== Oryza sativa Os01g0652600 (Ketol-acid reductoisomerase) ==

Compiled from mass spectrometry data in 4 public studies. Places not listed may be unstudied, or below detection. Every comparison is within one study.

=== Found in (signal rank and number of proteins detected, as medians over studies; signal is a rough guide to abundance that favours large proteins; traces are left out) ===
• seedling; #200 of 4200 (1 study)
• leaf; #660 of 7500 (3 studies, 190 to 2800)
• seed; #1100 of 6000 (1 study)

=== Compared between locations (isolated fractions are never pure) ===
• Oryza sativa; seed vs leaf: 1.6x lower (n=3)